Mycolicibacterium smegmatis nnrD Bifunctional NAD(P)H-hydrate repair enzyme

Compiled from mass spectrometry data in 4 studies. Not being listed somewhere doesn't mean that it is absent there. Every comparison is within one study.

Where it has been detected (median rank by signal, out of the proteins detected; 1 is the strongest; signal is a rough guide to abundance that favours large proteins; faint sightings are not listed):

  cultured cells [#1400 of 3200 (4 studies, 1000 to 2100)]

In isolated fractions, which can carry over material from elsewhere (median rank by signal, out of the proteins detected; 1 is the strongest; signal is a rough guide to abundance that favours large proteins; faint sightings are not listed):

  cultured cells, ribosomes [#600 of 3100 (1 study)]

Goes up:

  heat shock 45 °C for 3 h vs 37 °C, wild type — Mycolicibacterium smegmatis MC2 155 cultures grown in 7H9 medium — 1.5x (n=3)